== NFKB2 EntrezGene in Bos taurus ==

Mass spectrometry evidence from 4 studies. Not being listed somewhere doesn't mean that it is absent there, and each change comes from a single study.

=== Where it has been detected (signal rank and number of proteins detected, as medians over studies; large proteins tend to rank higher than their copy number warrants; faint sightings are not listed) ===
• MDBK cells | #870 of 3100 (1 study)
• MDBK cells (Bos taurus with Caprine alphaherpesvirus 1) | #900 of 3100 (1 study)
• peripheral blood lymphocytes | #1000 of 1900 (1 study)
• myoblasts | #2300 of 4800 (1 study)
• kidney | #3200 of 5200 (1 study)